**CHLRE_10g423250v5 Malate dehydrogenase, Chlamydomonas reinhardtii**

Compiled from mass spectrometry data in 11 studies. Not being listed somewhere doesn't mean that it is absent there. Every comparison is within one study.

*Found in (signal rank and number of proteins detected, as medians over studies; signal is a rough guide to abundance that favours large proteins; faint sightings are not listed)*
* cultured cells; rank 750 of 2600 (11 studies, middle half 460 to 870)

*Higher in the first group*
* Chlamydomonas reinhardtii CC-4349 cells grown photoautotrophically | very low CO2 (24 h) vs high CO2, in wild type | 2.4× (n=6)
* Chlamydomonas reinhardtii CC-4349 cells grown photoautotrophically | very low CO2 (24 h) vs high CO2, in CP12 deletion mutant | 2.3× (n=6)